LOC106563698 – Complement C2 in Salmo salar [A0A1S3L2E5]

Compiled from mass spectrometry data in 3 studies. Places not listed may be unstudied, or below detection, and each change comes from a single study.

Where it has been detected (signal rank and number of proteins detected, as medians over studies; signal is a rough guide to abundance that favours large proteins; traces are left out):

- blood serum — no. 30 of 440 (1 study)
- blood plasma — no. 37 of 370 (1 study)
- pituitary gland — no. 2300 of 9400 (1 study)
- telencephalon — no. 4900 of 9700 (1 study)
- cerebellum — no. 6100 of 9300 (1 study)
- optic tectum — no. 6600 of 9400 (1 study)